Title: LOC119867697 (Histone H4) in Canis lupus [A0A8C0TQ44]

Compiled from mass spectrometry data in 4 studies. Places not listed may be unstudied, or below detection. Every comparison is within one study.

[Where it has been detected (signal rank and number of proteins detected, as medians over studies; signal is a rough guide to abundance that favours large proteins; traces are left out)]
  endothelial colony-forming cells — no. 1 of 7200 (1 study)

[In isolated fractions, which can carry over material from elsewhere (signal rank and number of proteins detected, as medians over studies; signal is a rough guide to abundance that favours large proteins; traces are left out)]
  MDCK cells, extracellular vesicles — no. 54 of 680 (2 studies, 18 to 90)
  adipose-derived mesenchymal stem cells, culture medium — no. 150 of 770 (1 study)